== LOC123085497, Cation-transporting P-type ATPase N-terminal domain-containing protein in Triticum aestivum ==

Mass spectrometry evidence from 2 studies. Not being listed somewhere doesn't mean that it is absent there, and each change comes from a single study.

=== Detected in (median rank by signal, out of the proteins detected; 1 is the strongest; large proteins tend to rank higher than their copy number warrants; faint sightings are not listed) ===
  root; rank 520 of 6100 (1 study)
  leaf; rank 2600 of 4100 (1 study)

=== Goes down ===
  leaves of hydroponically grown wheat seedlings (cultivar Leningradskaya 6); drought (20% PEG-6000, 8 days) vs control: 1.4× (n=3)